## Npc2b GEO07678p1, Drosophila melanogaster

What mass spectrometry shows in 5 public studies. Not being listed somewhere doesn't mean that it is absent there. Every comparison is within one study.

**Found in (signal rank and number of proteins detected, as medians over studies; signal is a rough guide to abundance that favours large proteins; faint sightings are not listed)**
female reproductive tract | #480 of 1700 (1 study)
male accessory gland | #620 of 1600 (1 study)
head | #2100 of 5300 (3 studies, 2000 to 2500)
prepupa | #4200 of 6900 (1 study)

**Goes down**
Lsp2 knockdown vs control, in Drosophila melanogaster prepupae: 1.9x (n=6)